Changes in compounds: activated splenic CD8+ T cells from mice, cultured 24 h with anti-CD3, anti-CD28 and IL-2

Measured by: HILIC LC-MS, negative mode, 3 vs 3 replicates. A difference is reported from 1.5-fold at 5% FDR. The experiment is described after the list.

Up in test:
metabolite	fold	replicates agreeing
Gluconic acid	140x	3/3
6-Phosphogluconic acid	56x	3/3
Glyoxylic acid	3.3x	3/3
Cystine	3x	3/3
Alanyl-alanine	2.9x	3/3
Val-Gly	2.7x	3/3
FA 20:4	2.6x	3/3
FA 22:4	2.5x	3/3
FA 22:5	2.4x	3/3
FA 20:3	2.2x	3/3
FA 20:5	2.1x	3/3
FA 22:6	1.9x	3/3
N-Acetylasparagine	1.6x	3/3
FA 20:2	1.5x	3/3

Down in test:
name	fold	replicates agreeing
O-Succinyl-homoserine	4.3x	3/3
N-Carbamoylaspartic acid	4.3x	3/3
Aspartyl-aspartate	4x	3/3
Sedoheptulose 7-phosphate	3.2x	3/3
Ribose 5-phosphate	3.1x	3/3
UDP	3.1x	3/3
CDP	3.1x	3/3
Fumaric acid	3x	3/3
UTP	2.9x	3/3
3-Phosphoglyceric acid	2.9x	3/3
Hypotaurine	2.8x	3/3
UDP-glucose	2.7x	3/3
Malic acid	2.6x	3/3
ADP	2.6x	3/3
Fructose 1,6-bisphosphate	2.4x	3/3
2-Oxoglutaric acid	2.4x	3/3
Glycerophosphoinositol	2.3x	3/3
Phosphoenolpyruvic acid	2.2x	3/3
PG 18:1_16:0	2.1x	3/3
Prenylcysteine	2.1x	3/3
N-Acetylthreonine	2x	3/3
Hexose phosphate	1.9x	3/3
Glycerol 3-phosphate	1.8x	3/3
Citric acid or Isocitric acid	1.8x	3/3
Salsolinol	1.6x	3/3
FA 24:1	1.5x	3/3

What differed: Pgd knockout vs Pgd flox/flox control. PGD oxidizes 6-phosphogluconate to ribulose 5-phosphate and generates NADPH in the oxidative pentose phosphate pathway. Earlier work suggested that PGD limits T cell-mediated immunity, but this study finds it is required for T cell function and anti-tumor immunity. Naive splenic CD8+ T cells were taken from mice in which Pgd is deleted in T cells by CD4-Cre, and from floxed controls lacking Cre. The cells were activated for 24 hours with anti-CD3, anti-CD28 and IL-2 before extraction.

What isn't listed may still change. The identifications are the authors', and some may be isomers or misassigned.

The blocked substrate 6-phosphogluconate and its dephosphorylated product gluconate build up many-fold in knockout cells, which is the expected signature of an enzyme block downstream of G6PD. Cystine is also higher, while the pentose phosphate intermediates ribose 5-phosphate and sedoheptulose 7-phosphate and several nucleotides (UDP, CDP, UTP, ADP) are lower. Loss of Pgd depletes mature T cells in the animal, so cells from knockout mice may also differ in their state before activation.